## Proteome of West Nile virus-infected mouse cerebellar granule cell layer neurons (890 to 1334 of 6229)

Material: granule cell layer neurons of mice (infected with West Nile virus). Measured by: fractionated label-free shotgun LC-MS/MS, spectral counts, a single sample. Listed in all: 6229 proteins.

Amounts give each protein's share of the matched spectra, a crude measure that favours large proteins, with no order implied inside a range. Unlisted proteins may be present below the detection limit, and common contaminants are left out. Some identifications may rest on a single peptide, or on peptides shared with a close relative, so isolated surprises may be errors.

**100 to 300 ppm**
Aacs (Acetoacetyl-CoA synthetase) [Q9D2R0]; Aak1 (AP2-associated protein kinase 1) [Q3UHJ0]; Abce1 (ATP-binding cassette sub-family E member 1) [P61222]; Abr (Active breakpoint cluster region-related protein) [Q5SSL4]; Acad9 (Complex I assembly factor ACAD9, mitochondrial) [Q8JZN5]; Acadm (Medium-chain specific acyl-CoA dehydrogenase, mitochondrial) [P45952]; Acads (Short-chain specific acyl-CoA dehydrogenase, mitochondrial) [Q07417]; Acadsb (Short/branched chain specific acyl-CoA dehydrogenase, mitochondrial) [Q9DBL1]; Acot1/Acot2 (Acyl-coenzyme A thioesterase 1) [O55137]; Acta2/Actc1/Actg2/… (Actin, aortic smooth muscle) [P62737]; Actbl2 (Beta-actin-like protein 2) [Q8BFZ3]; Actl6a (Actin-like protein 6A) [Q9Z2N8]; Actn1 (Alpha-actinin-1) [Q7TPR4].
Actr1b (Beta-centractin) [Q8R5C5]; Add3 (Gamma-adducin) [Q9QYB5]; Adprh (ADP-ribosylhydrolase ARH1) [P54923]; Adsl (Adenylosuccinate lyase) [P54822]; Adss2 (Adenylosuccinate synthetase isozyme 2) [P46664]; Afg3l2 (Mitochondrial inner membrane m-AAA protease component AFG3L2) [Q8JZQ2]; Ahdc1 (Transcription factor Gibbin) [Q6PAL7]; Ahsa1 (Activator of 90 kDa heat shock protein ATPase homolog 1) [Q8BK64]; Aifm1 (Apoptosis-inducing factor 1, mitochondrial) [Q9Z0X1]; Aimp1 (Aminoacyl tRNA synthase complex-interacting multifunctional protein 1) [P31230]; Ak1 (Adenylate kinase isoenzyme 1) [Q9R0Y5]; Akr7a2 (Aflatoxin B1 aldehyde reductase member 2) [Q8CG76]; Aldh1l2 (Mitochondrial 10-formyltetrahydrofolate dehydrogenase) [Q8K009].
Aldh4a1 (Delta-1-pyrroline-5-carboxylate dehydrogenase, mitochondrial) [Q8CHT0]; Aldh7a1 (Alpha-aminoadipic semialdehyde dehydrogenase) [Q9DBF1]; Aldh9a1 (4-trimethylaminobutyraldehyde dehydrogenase) [Q9JLJ2]; Anapc1 (Anaphase-promoting complex subunit 1) [P53995]; Ankrd17 (Ankyrin repeat domain-containing protein 17) [Q99NH0]; Anxa4 (Annexin A4) [P97429]; Anxa5 (Annexin A5) [P48036]; Apba1 (Amyloid-beta A4 precursor protein-binding family A member 1) [B2RUJ5]; Apmap (Adipocyte plasma membrane-associated protein) [Q9D7N9]; Apoe (Apolipoprotein E) [P08226]; Aqr (RNA helicase aquarius) [Q8CFQ3]; Arfgef3 (Brefeldin A-inhibited guanine nucleotide-exchange protein 3) [Q3UGY8]; Arhgap35 (Rho GTPase-activating protein 35) [Q91YM2].
Arhgef2 (Rho guanine nucleotide exchange factor 2) [Q60875]; Arl3 (ADP-ribosylation factor-like protein 3) [Q9WUL7]; Arpc3 (Actin-related protein 2/3 complex subunit 3) [Q9JM76]; Asns (Asparagine synthetase [glutamine-hydrolyzing]) [Q61024]; Atp6v1c1 (V-type proton ATPase subunit C 1) [Q9Z1G3]; Atp6v1d (V-type proton ATPase subunit D) [P57746]; Atp9a (Probable phospholipid-transporting ATPase IIA) [O70228]; Bag6 (Large proline-rich protein BAG6) [Q9Z1R2]; Banf1 (Barrier-to-autointegration factor) [O54962]; Bcl2l13 (Bcl-2-like protein 13) [P59017]; Birc6 (Dual E2 ubiquitin-conjugating enzyme/E3 ubiquitin-protein ligase BIRC6) [O88738]; Bpnt1 (3'(2'),5'-bisphosphate nucleotidase 1) [Q9Z0S1]; Brox (BRO1 domain-containing protein BROX) [Q8K2Q7].
Bsn (Protein bassoon) [O88737]; Btf3 (Transcription factor BTF3) [Q64152]; Btf3l4 (Transcription factor BTF3 homolog 4) [Q9CQH7]; Bub3 (Mitotic checkpoint protein BUB3) [Q9WVA3]; Cacybp (Calcyclin-binding protein) [Q9CXW3]; Cadm2 (Cell adhesion molecule 2) [Q8BLQ9]; Cadm3 (Cell adhesion molecule 3) [Q99N28]; Calu (Calumenin) [O35887]; Camk2g (Calcium/calmodulin-dependent protein kinase type II subunit gamma) [Q923T9]; Camsap1 (Calmodulin-regulated spectrin-associated protein 1) [A2AHC3]; Capza1 (F-actin-capping protein subunit alpha-1) [P47753]; Cars1 (Cysteine--tRNA ligase, cytoplasmic) [Q9ER72]; Cbr1 (Carbonyl reductase [NADPH] 1) [P48758].
Ccdc88a (Girdin) [Q5SNZ0]; Cdkn2aip (CDKN2A-interacting protein) [Q8BI72]; Celf1 (CUGBP Elav-like family member 1) [P28659]; Cenpv (Centromere protein V) [Q9CXS4]; Cfl2 (Cofilin-2) [P45591]; Champ1 (Chromosome alignment-maintaining phosphoprotein 1) [Q8K327]; Chchd3 (MICOS complex subunit Mic19) [Q9CRB9]; Cherp (Calcium homeostasis endoplasmic reticulum protein) [Q8CGZ0]; Clic4 (Chloride intracellular channel protein 4) [Q9QYB1]; Clta (Clathrin light chain A) [O08585]; Cltb (Clathrin light chain B) [Q6IRU5]; Cnrip1 (CB1 cannabinoid receptor-interacting protein 1) [Q5M8N0]; Cops2 (COP9 signalosome complex subunit 2) [P61202].
Cops4 (COP9 signalosome complex subunit 4) [O88544]; Coro7 (Coronin-7) [Q9D2V7]; Cotl1 (Coactosin-like protein) [Q9CQI6]; Cox5b (Cytochrome c oxidase subunit 5B, mitochondrial) [P19536]; Cplx1 (Complexin-1) [P63040]; Cpsf1 (Cleavage and polyadenylation specificity factor subunit 1) [Q9EPU4]; Cpsf2 (Cleavage and polyadenylation specificity factor subunit 2) [O35218]; Crebbp (Histone lysine acetyltransferase CREBBP) [P45481]; Csnk2a1 (Casein kinase II subunit alpha) [Q60737]; Csnk2b (Casein kinase II subunit beta) [P67871]; Cstf2 (Cleavage stimulation factor subunit 2) [Q8BIQ5]; Ctbp2 (C-terminal-binding protein 2) [P56546]; Ctnna1 (Catenin alpha-1) [P26231].
Cul1 (Cullin-1) [Q9WTX6]; Cul2 (Cullin-2) [Q9D4H8]; Cul4b (Cullin-4B) [A2A432]; Cyb5r3 (NADH-cytochrome b5 reductase 3) [Q9DCN2]; Cycs (Cytochrome c, somatic) [P62897]; Dcps (m7GpppX diphosphatase) [Q9DAR7]; Dctn4 (Dynactin subunit 4) [Q8CBY8]; Ddx19a (ATP-dependent RNA helicase DDX19A) [Q61655]; Ddx39a (ATP-dependent RNA helicase DDX39A) [Q8VDW0]; Dek (Protein DEK) [Q7TNV0]; Dhx29 (ATP-dependent RNA helicase DHX29) [Q6PGC1]; Dhx30 (ATP-dependent RNA helicase DHX30) [Q99PU8]; Dhx36 (ATP-dependent DNA/RNA helicase DHX36) [Q8VHK9].
Dido1 (Death-inducer obliterator 1) [Q8C9B9]; Dis3 (Exosome complex exonuclease RRP44) [Q9CSH3]; Dlat (Dihydrolipoyllysine-residue acetyltransferase component of pyruvate dehydrogenase complex, mitochondrial) [Q8BMF4]; Dlg3 (Disks large homolog 3) [P70175]; Dnaja2 (DnaJ homolog subfamily A member 2) [Q9QYJ0]; Dnajb11 (DnaJ homolog subfamily B member 11) [Q99KV1]; Dnajc8 (DnaJ homolog subfamily C member 8) [Q6NZB0]; Dnm2 (Dynamin-2) [P39054]; Dnmt3a (DNA (cytosine-5)-methyltransferase 3A) [O88508]; Dpp3 (Dipeptidyl peptidase 3) [Q99KK7]; Eef1b (Elongation factor 1-beta) [O70251]; Eif3e (Eukaryotic translation initiation factor 3 subunit E) [P60229]; Eif3f (Eukaryotic translation initiation factor 3 subunit F) [Q9DCH4].
Eif3h (Eukaryotic translation initiation factor 3 subunit H) [Q91WK2]; Eif3j1/Eif3j2 (Eukaryotic translation initiation factor 3 subunit J-A) [Q3UGC7]; Eif3l (Eukaryotic translation initiation factor 3 subunit L) [Q8QZY1]; Eif4g3 (Eukaryotic translation initiation factor 4 gamma 3) [Q80XI3]; Eif5 (Eukaryotic translation initiation factor 5) [P59325]; Elavl2 (ELAV-like protein 2) [Q60899]; Elavl4 (ELAV-like protein 4) [Q61701]; Elp1 (Elongator complex protein 1) [Q7TT37]; Elp2 (Elongator complex protein 2) [Q91WG4]; Emc1 (ER membrane protein complex subunit 1) [Q8C7X2]; Enah (Protein enabled homolog) [Q03173]; Ep400 (E1A-binding protein p400) [Q8CHI8]; Ephb2 (Ephrin type-B receptor 2) [P54763].
Eps15l1 (Epidermal growth factor receptor substrate 15-like 1) [Q60902]; Erh (Enhancer of rudimentary homolog) [P84089]; Erlin2 (Erlin-2) [Q8BFZ9]; Erp44 (Endoplasmic reticulum resident protein 44) [Q9D1Q6]; Etf1 (Eukaryotic peptide chain release factor subunit 1) [Q8BWY3]; Exoc7 (Exocyst complex component 7) [O35250]; FAM120A (Constitutive coactivator of PPAR-gamma-like protein 1) [Q6A0A9]; Farp1 (FERM, ARHGEF and pleckstrin domain-containing protein 1) [F8VPU2]; Farsa (Phenylalanine--tRNA ligase alpha subunit) [Q8C0C7]; Fen1 (Flap endonuclease 1) [P39749]; Fermt2 (Fermitin family homolog 2) [Q8CIB5]; Fkbp3 (Peptidyl-prolyl cis-trans isomerase FKBP3) [Q62446]; Fkbp5 (Peptidyl-prolyl cis-trans isomerase FKBP5) [Q64378].
Fkbp8 (Peptidyl-prolyl cis-trans isomerase FKBP8) [O35465]; Flnb (Filamin-B) [Q80X90]; Fmr1 (Fragile X messenger ribonucleoprotein 1) [P35922]; Fsd1 (Fibronectin type III and SPRY domain-containing protein 1) [Q7TPM6]; Fto (Alpha-ketoglutarate-dependent dioxygenase FTO) [Q8BGW1]; Fxr1 (RNA-binding protein FXR1) [Q61584]; G3bp2 (Ras GTPase-activating protein-binding protein 2) [P97379]; G6pdx (Glucose-6-phosphate 1-dehydrogenase X) [Q00612]; Gaa (Lysosomal alpha-glucosidase) [P70699]; Gapvd1 (GTPase-activating protein and VPS9 domain-containing protein 1) [Q6PAR5]; Gatad2b (Transcriptional repressor p66-beta) [Q8VHR5]; Gatm (Glycine amidinotransferase, mitochondrial) [Q9D964]; Gbp2 (Guanylate-binding protein 2) [Q9Z0E6].
Gcc2 (GRIP and coiled-coil domain-containing protein 2) [Q8CHG3]; Gdap1l1 (Ganglioside-induced differentiation-associated protein 1-like 1) [Q8VE33]; Gldc (Glycine dehydrogenase (decarboxylating), mitochondrial) [Q91W43]; Gls (Glutaminase kidney isoform, mitochondrial) [D3Z7P3]; Gna11 (Guanine nucleotide-binding protein subunit alpha-11) [P21278]; Gna13 (Guanine nucleotide-binding protein subunit alpha-13) [P27601]; Gnai1 (Guanine nucleotide-binding protein G(i) subunit alpha-1) [B2RSH2]; Golga2 (Golgin subfamily A member 2) [Q921M4]; Golga3 (Golgin subfamily A member 3) [P55937]; Gps1 (COP9 signalosome complex subunit 1) [Q99LD4]; Grb2 (Growth factor receptor-bound protein 2) [Q60631]; Grk2 (Beta-adrenergic receptor kinase 1) [Q99MK8]; Gsk3b (Glycogen synthase kinase-3 beta) [Q9WV60].
Gsn (Gelsolin) [P13020]; Gsr (Glutathione reductase, mitochondrial) [P47791]; Gtpbp1 (GTP-binding protein 1) [O08582]; H2ac21 (Histone H2A type 2-B) [Q64522]; Hdgfl2 (Hepatoma-derived growth factor-related protein 2) [Q3UMU9]; Hdhd2 (Haloacid dehalogenase-like hydrolase domain-containing protein 2) [Q3UGR5]; Hectd1 (E3 ubiquitin-protein ligase HECTD1) [Q69ZR2]; Hip1 (Huntingtin-interacting protein 1) [Q8VD75]; Hmgcl (Hydroxymethylglutaryl-CoA lyase, mitochondrial) [P38060]; Hmgn1 (Non-histone chromosomal protein HMG-14) [P18608]; Hspa1a/Hspa1b/Hspa1l (Heat shock 70 kDa protein 1A) [Q61696]; Htt (Huntingtin) [P42859]; Iars2 (Isoleucine--tRNA ligase, mitochondrial) [Q8BIJ6].
Ide (Insulin-degrading enzyme) [Q9JHR7]; Ifit3 (Interferon-induced protein with tetratricopeptide repeats 3) [Q64345]; Igf2r (Cation-independent mannose-6-phosphate receptor) [Q07113]; Ilkap (Integrin-linked kinase-associated serine/threonine phosphatase 2C) [Q8R0F6]; Inpp4a (Inositol polyphosphate-4-phosphatase type I A) [Q9EPW0]; Ints1 (Integrator complex subunit 1) [Q6P4S8]; Ipo7 (Importin-7) [Q9EPL8]; Iqgap2 (Ras GTPase-activating-like protein IQGAP2) [Q3UQ44]; Itgb1 (Integrin beta-1) [P09055]; Itpa (Inosine triphosphate pyrophosphatase) [Q9D892]; Kbtbd11 (Kelch repeat and BTB domain-containing protein 11) [Q8BNW9]; Kdm1a (Lysine-specific histone demethylase 1A) [Q6ZQ88]; Kdm3b (Lysine-specific demethylase 3B) [Q6ZPY7].
Kdm4b (Lysine-specific demethylase 4B) [Q91VY5]; Kif3a (Kinesin-like protein KIF3A) [P28741]; Klc2 (Kinesin light chain 2) [O88448]; Lap3 (Cytosol aminopeptidase) [Q9CPY7]; Lasp1 (LIM and SH3 domain protein 1) [Q61792]; Lig3 (DNA ligase 3) [P97386]; Llgl1 (Lethal(2) giant larvae protein homolog 1) [Q80Y17]; Lman1 (Protein ERGIC-53) [Q9D0F3]; Lmna (Prelamin-A/C) [P48678]; Lrpap1 (Alpha-2-macroglobulin receptor-associated protein) [P55302]; Lrrc47 (Leucine-rich repeat-containing protein 47) [Q505F5]; Luc7l3 (Luc7-like protein 3) [Q5SUF2]; Manf (Mesencephalic astrocyte-derived neurotrophic factor) [Q9CXI5].
Maoa (Amine oxidase [flavin-containing] A) [Q64133]; Map2k6 (Dual specificity mitogen-activated protein kinase kinase 6) [P70236]; Mapk8ip3 (C-Jun-amino-terminal kinase-interacting protein 3) [Q9ESN9]; Mapre2 (Microtubule-associated protein RP/EB family member 2) [Q8R001]; Mapre3 (Microtubule-associated protein RP/EB family member 3) [Q6PER3]; Mast1 (Microtubule-associated serine/threonine-protein kinase 1) [Q9R1L5]; Me1 (NADP-dependent malic enzyme) [P06801]; Mecp2 (Methyl-CpG-binding protein 2) [Q9Z2D6]; Mff (Mitochondrial fission factor) [Q6PCP5]; Mtch2 (Mitochondrial carrier homolog 2) [Q791V5]; Mtco2 (Cytochrome c oxidase subunit 2) [P00405]; Mtor (Serine/threonine-protein kinase mTOR) [Q9JLN9]; Mycbp2 (E3 ubiquitin-protein ligase MYCBP2) [Q7TPH6].
Myo6 (Unconventional myosin-VI) [Q64331]; Naa38 (N-alpha-acetyltransferase 38, NatC auxiliary subunit) [Q9D2U5]; Naca (Nascent polypeptide-associated complex subunit alpha, muscle-specific form) [P70670]; Nacad (NAC-alpha domain-containing protein 1) [Q5SWP3]; Nae1 (NEDD8-activating enzyme E1 regulatory subunit) [Q8VBW6]; Nampt (Nicotinamide phosphoribosyltransferase) [Q99KQ4]; Napg (Gamma-soluble NSF attachment protein) [Q9CWZ7]; Naxd (ATP-dependent (S)-NAD(P)H-hydrate dehydratase) [Q9CZ42]; Ncbp1 (Nuclear cap-binding protein subunit 1) [Q3UYV9]; Ncdn (Neurochondrin) [Q9Z0E0]; Ndufa8 (NADH dehydrogenase [ubiquinone] 1 alpha subcomplex subunit 8) [Q9DCJ5]; Ndufa9 (NADH dehydrogenase [ubiquinone] 1 alpha subcomplex subunit 9, mitochondrial) [Q9DC69]; Ndufs3 (NADH dehydrogenase [ubiquinone] iron-sulfur protein 3, mitochondrial) [Q9DCT2].
Ndufv2 (NADH dehydrogenase [ubiquinone] flavoprotein 2, mitochondrial) [Q9D6J6]; Nf1 (Neurofibromin) [Q04690]; Nfia (Nuclear factor 1 A-type) [Q02780]; Nfib (Nuclear factor 1 B-type) [P97863]; Nova1 (RNA-binding protein Nova-1) [Q9JKN6]; Nptn (Neuroplastin) [P97300]; Nrcam (Neuronal cell adhesion molecule) [Q810U4]; Nrdc (Nardilysin) [Q8BHG1]; Nsd2 (Histone-lysine N-methyltransferase NSD2) [Q8BVE8]; Nucb1 (Nucleobindin-1) [Q02819]; Nudc (Nuclear migration protein nudC) [O35685]; Nudt21 (Cleavage and polyadenylation specificity factor subunit 5) [Q9CQF3]; Nup107 (Nuclear pore complex protein Nup107) [Q8BH74].
Nup133 (Nuclear pore complex protein Nup133) [Q8R0G9]; Nup155 (Nuclear pore complex protein Nup155) [Q99P88]; Nup214 (Nuclear pore complex protein Nup214) [Q80U93]; Nup93 (Nuclear pore complex protein Nup93) [Q8BJ71]; Nvl (Nuclear valosin-containing protein-like) [Q9DBY8]; Nxf1 (Nuclear RNA export factor 1) [Q99JX7]; Nxn (Nucleoredoxin) [P97346]; Ogfr (Opioid growth factor receptor) [Q99PG2]; Os9 (Protein OS-9) [Q8K2C7]; Pafah1b2 (Platelet-activating factor acetylhydrolase IB subunit alpha2) [Q61206]; Papss1 (Bifunctional 3'-phosphoadenosine 5'-phosphosulfate synthase 1) [Q60967]; Pcca (Propionyl-CoA carboxylase alpha chain, mitochondrial) [Q91ZA3]; Pccb (Propionyl-CoA carboxylase beta chain, mitochondrial) [Q99MN9].
Pcmt1 (Protein-L-isoaspartate(D-aspartate) O-methyltransferase) [P23506]; Pcna (Proliferating cell nuclear antigen) [P17918]; Pdxp (Chronophin) [P60487]; Pfdn2 (Prefoldin subunit 2) [O70591]; Pgm3 (Phosphoacetylglucosamine mutase) [Q9CYR6]; Pgrmc1 (Membrane-associated progesterone receptor component 1) [O55022]; Phip (PH-interacting protein) [Q8VDD9]; Pitpna (Phosphatidylinositol transfer protein alpha isoform) [P53810]; Plcd1 (1-phosphatidylinositol 4,5-bisphosphate phosphodiesterase delta-1) [Q8R3B1]; Plcg1 (1-phosphatidylinositol 4,5-bisphosphate phosphodiesterase gamma-1) [Q62077]; Plcl1 (Inactive phospholipase C-like protein 1) [Q3USB7]; Plxna1 (Plexin-A1) [P70206]; Pmpca (Mitochondrial-processing peptidase subunit alpha) [Q9DC61].
Pogz (Pogo transposable element with ZNF domain) [Q8BZH4]; Poldip3 (Polymerase delta-interacting protein 3) [Q8BG81]; Ppil4 (Peptidyl-prolyl cis-trans isomerase-like 4) [Q9CXG3]; Ppm1a (Protein phosphatase 1A) [P49443]; Ppm1h (Protein phosphatase 1H) [Q3UYC0]; Ppme1 (Protein phosphatase methylesterase 1) [Q8BVQ5]; Ppp1cb (Serine/threonine-protein phosphatase PP1-beta catalytic subunit) [P62141]; Ppp1r12a (Protein phosphatase 1 regulatory subunit 12A) [Q9DBR7]; Ppp1r21 (Protein phosphatase 1 regulatory subunit 21) [Q3TDD9]; Ppp3cb (Serine/threonine-protein phosphatase 2B catalytic subunit beta isoform) [P48453]; Ppp5c (Serine/threonine-protein phosphatase 5) [Q60676]; Prdm8 (PR domain zinc finger protein 8) [Q8BZ97]; Prdx4 (Peroxiredoxin-4) [O08807].
Prkacb (cAMP-dependent protein kinase catalytic subunit beta) [P68181]; Prpf40a (Pre-mRNA-processing factor 40 homolog A) [Q9R1C7]; Prps1 (Ribose-phosphate pyrophosphokinase 1) [Q9D7G0]; Prrc2a (Protein PRRC2A) [Q7TSC1]; Psat1 (Phosphoserine aminotransferase) [Q99K85]; Psd3 (PH and SEC7 domain-containing protein 3) [Q2PFD7]; Psma3 (Proteasome subunit alpha type-3) [O70435]; Psmb7 (Proteasome subunit beta type-7) [P70195]; Psmd13 (26S proteasome non-ATPase regulatory subunit 13) [Q9WVJ2]; Psmd4 (26S proteasome non-ATPase regulatory subunit 4) [O35226]; Psmd5 (26S proteasome non-ATPase regulatory subunit 5) [Q8BJY1]; Psme1 (Proteasome activator complex subunit 1) [P97371]; Ptpn11 (Tyrosine-protein phosphatase non-receptor type 11) [P35235].
Ptpn23 (Tyrosine-protein phosphatase non-receptor type 23) [Q6PB44]; Ptprs (Receptor-type tyrosine-protein phosphatase S) [B0V2N1]; Pura (Transcriptional activator protein Pur-alpha) [P42669]; Rab10 (Ras-related protein Rab-10) [P61027]; Rab11a/Rab11b (Ras-related protein Rab-11A) [P62492]; Rab1b (Ras-related protein Rab-1B) [Q9D1G1]; Rab35 (Ras-related protein Rab-35) [Q6PHN9]; Rab3c (Ras-related protein Rab-3C) [P62823]; Rab5a/Rab5b/Rab5c (Ras-related protein Rab-5A) [Q9CQD1]; Rab6a (Ras-related protein Rab-6A) [P35279]; Rabep1 (Rab GTPase-binding effector protein 1) [O35551]; Rabgap1 (Rab GTPase-activating protein 1) [A2AWA9]; Rac1 (Ras-related C3 botulinum toxin substrate 1) [P63001].
Rad21 (Double-strand-break repair protein rad21 homolog) [Q61550]; Ranbp1 (Ran-specific GTPase-activating protein) [P34022]; Ranbp3 (Ran-binding protein 3) [Q9CT10]; Rangap1 (Ran GTPase-activating protein 1) [P46061]; Rap1a/Rap1b (Ras-related protein Rap-1A) [P62835]; Rasa3 (Ras GTPase-activating protein 3) [Q60790]; Rbbp4 (Histone-binding protein RBBP4) [Q60972]; Rbm10 (RNA-binding protein 10) [Q99KG3]; Rbm4b (RNA-binding protein 4B) [Q8VE92]; Rcc1 (Regulator of chromosome condensation) [Q8VE37]; Rcn2 (Reticulocalbin-2) [Q8BP92]; Relch (RAB11-binding protein RELCH) [Q148V7]; Reln (Reelin) [Q60841].
Rims1 (Regulating synaptic membrane exocytosis protein 1) [Q99NE5]; Rnf214 (RING finger protein 214) [Q8BFU3]; RO60 (RNA-binding protein Ro60) [O08848]; Rpl11 (Large ribosomal subunit protein uL5) [Q9CXW4]; Rpl12 (Large ribosomal subunit protein uL11) [P35979]; Rpl13 (Large ribosomal subunit protein eL13) [P47963]; Rpl13a (Large ribosomal subunit protein uL13) [P19253]; Rpl14 (Large ribosomal subunit protein eL14) [Q9CR57]; Rpl17 (Large ribosomal subunit protein uL22) [Q9CPR4]; Rpl18 (Large ribosomal subunit protein eL18) [P35980]; Rpl18a (Large ribosomal subunit protein eL20) [P62717]; Rpl22 (Large ribosomal subunit protein eL22) [P67984]; Rpl23a (Large ribosomal subunit protein uL23) [P62751].
Rpl24 (Large ribosomal subunit protein eL24) [Q8BP67]; Rpl26 (Large ribosomal subunit protein uL24) [P61255]; Rpl27 (Large ribosomal subunit protein eL27) [P61358]; Rpl31 (Large ribosomal subunit protein eL31) [P62900]; Rpl8 (Large ribosomal subunit protein uL2) [P62918]; Rprd2 (Regulation of nuclear pre-mRNA domain-containing protein 2) [Q6NXI6]; Rps10 (Small ribosomal subunit protein eS10) [P63325]; Rps12 (Small ribosomal subunit protein eS12) [P63323]; Rps13 (Small ribosomal subunit protein uS15) [P62301]; Rps16 (Small ribosomal subunit protein uS9) [P14131]; Rps19 (Small ribosomal subunit protein eS19) [Q9CZX8]; Rps21 (Small ribosomal subunit protein eS21) [Q9CQR2]; Rps24 (Small ribosomal subunit protein eS24) [P62849].
Rps28 (Small ribosomal subunit protein eS28) [P62858]; Rps6ka1 (Ribosomal protein S6 kinase alpha-1) [P18653]; Rps6ka5 (Ribosomal protein S6 kinase alpha-5) [Q8C050]; Rps9 (Small ribosomal subunit protein uS4) [Q6ZWN5]; Rrm1 (Ribonucleoside-diphosphate reductase large subunit) [P07742]; RTRAF (RNA transcription, translation and transport factor protein) [Q9CQE8]; Samhd1 (Deoxynucleoside triphosphate triphosphohydrolase SAMHD1) [Q60710]; Sap18 (Histone deacetylase complex subunit SAP18) [O55128]; Sarnp (SAP domain-containing ribonucleoprotein) [Q9D1J3]; Sbf1 (Myotubularin-related protein 5) [Q6ZPE2]; Sccpdh (Saccharopine dehydrogenase-like oxidoreductase) [Q8R127]; Scfd1 (Sec1 family domain-containing protein 1) [Q8BRF7]; Sec22b (Vesicle-trafficking protein SEC22b) [O08547].
Sel1l (Protein sel-1 homolog 1) [Q9Z2G6]; Sephs1 (Selenide, water dikinase 1) [Q8BH69]; Septin2 (Septin-2) [P42208]; Septin9 (Septin-9) [Q80UG5]; Sfxn1 (Sideroflexin-1) [Q99JR1]; Sgpl1 (Sphingosine-1-phosphate lyase 1) [Q8R0X7]; Sh3gl1 (Endophilin-A2) [Q62419]; Sh3glb1 (Endophilin-B1) [Q9JK48]; Sin3a (Paired amphipathic helix protein Sin3a) [Q60520]; Slc4a4 (Electrogenic sodium bicarbonate cotransporter 1) [O88343]; Slk (STE20-like serine/threonine-protein kinase) [O54988]; Sltm (SAFB-like transcription modulator) [Q8CH25]; Smarcd1 (SWI/SNF-related matrix-associated actin-dependent regulator of chromatin subfamily D member 1) [Q61466].
Smc4 (Structural maintenance of chromosomes protein 4) [Q8CG47]; Smg1 (Serine/threonine-protein kinase SMG1) [Q8BKX6]; Smpd3 (Sphingomyelin phosphodiesterase 3) [Q9JJY3]; Smu1 (WD40 repeat-containing protein SMU1) [Q3UKJ7]; Snap47 (Synaptosomal-associated protein 47) [Q8R570]; Snap91 (Clathrin coat assembly protein AP180) [Q61548]; Snrnp70 (U1 small nuclear ribonucleoprotein 70 kDa) [Q62376]; Snrpb/Snrpn (Small nuclear ribonucleoprotein-associated protein B) [P27048]; Snrpd1 (Small nuclear ribonucleoprotein Sm D1) [P62315]; Snrpd3 (Small nuclear ribonucleoprotein Sm D3) [P62320]; Snw1 (SNW domain-containing protein 1) [Q9CSN1]; Snx2 (Sorting nexin-2) [Q9CWK8]; Snx6 (Sorting nexin-6) [Q6P8X1].
Spag9 (C-Jun-amino-terminal kinase-interacting protein 4) [Q58A65]; Sphkap (A-kinase anchor protein SPHKAP) [Q6NSW3]; Srgap3 (SLIT-ROBO Rho GTPase-activating protein 3) [Q812A2]; Srsf10 (Serine/arginine-rich splicing factor 10) [Q9R0U0]; Srsf2 (Serine/arginine-rich splicing factor 2) [Q62093]; Srsf7 (Serine/arginine-rich splicing factor 7) [Q8BL97]; Stat3 (Signal transducer and activator of transcription 3) [P42227]; Strn4 (Striatin-4) [P58404]; Stx12 (Syntaxin-12) [Q9ER00]; Suclg1 (Succinate--CoA ligase [ADP/GDP-forming] subunit alpha, mitochondrial) [Q9WUM5]; Sugt1 (Protein SGT1 homolog) [Q9CX34]; Sumo2 (Small ubiquitin-related modifier 2) [P61957]; Sun2 (SUN domain-containing protein 2) [Q8BJS4].
Sv2a (Synaptic vesicle glycoprotein 2A) [Q9JIS5]; Syn2 (Synapsin-2) [Q64332]; Syn3 (Synapsin-3) [Q8JZP2]; Tbca (Tubulin-specific chaperone A) [P48428]; Tbcd (Tubulin-specific chaperone D) [Q8BYA0]; Thoc2 (THO complex subunit 2) [B1AZI6]; Tia1 (Cytotoxic granule associated RNA binding protein TIA1) [P52912]; Tiprl (TIP41-like protein) [Q8BH58]; Tnpo1 (Transportin-1) [Q8BFY9]; Tom1l2 (TOM1-like protein 2) [Q5SRX1]; Tomm40 (Mitochondrial import receptor subunit TOM40 homolog) [Q9QYA2]; Trrap (Transformation/transcription domain-associated protein) [Q80YV3]; Tsn (Translin) [Q62348].
Ttc3 (E3 ubiquitin-protein ligase TTC3) [O88196]; Ttll12 (Tubulin--tyrosine ligase-like protein 12) [Q3UDE2]; Tubb6 (Tubulin beta-6 chain) [Q922F4]; Txndc5 (Thioredoxin domain-containing protein 5) [Q91W90]; U2af1/U2af1l4 (Splicing factor U2AF 35 kDa subunit) [Q9D883]; Uba6 (Ubiquitin-like modifier-activating enzyme 6) [Q8C7R4]; Ube2i (SUMO-conjugating enzyme UBC9) [P63280]; Ube4b (Ubiquitin conjugation factor E4 B) [Q9ES00]; Ubr5 (E3 ubiquitin-protein ligase UBR5) [Q80TP3]; Ugp2 (UTP--glucose-1-phosphate uridylyltransferase) [Q91ZJ5]; Umps (Uridine 5'-monophosphate synthase) [P13439]; Uqcrb (Cytochrome b-c1 complex subunit 7) [Q9D855]; Usp24 (Ubiquitin carboxyl-terminal hydrolase 24) [B1AY13].
Usp4 (Ubiquitin carboxyl-terminal hydrolase 4) [P35123]; Vcl (Vinculin) [Q64727]; Washc2 (WASH complex subunit 2) [Q6PGL7]; Wdfy3 (WD repeat and FYVE domain-containing protein 3) [Q6VNB8]; Wdr47 (WD repeat-containing protein 47) [Q8CGF6]; Wdr6 (tRNA (34-2'-O)-methyltransferase regulator WDR6) [Q99ME2]; Wdr7 (WD repeat-containing protein 7) [Q920I9]; Xpo5 (Exportin-5) [Q924C1]; Xrcc5 (X-ray repair cross-complementing protein 5) [P27641]; Xrcc6 (X-ray repair cross-complementing protein 6) [P23475]; Zc3h14 (Zinc finger CCCH domain-containing protein 14) [Q8BJ05]; Zcchc8 (Zinc finger CCHC domain-containing protein 8) [Q9CYA6]; Zmym2 (Zinc finger MYM-type protein 2) [Q9CU65].
Zmym4 (Zinc finger MYM-type protein 4) [A2A791]; Znf326 (DBIRD complex subunit ZNF326) [O88291]; Znf521 (Zinc finger protein 521) [Q6KAS7].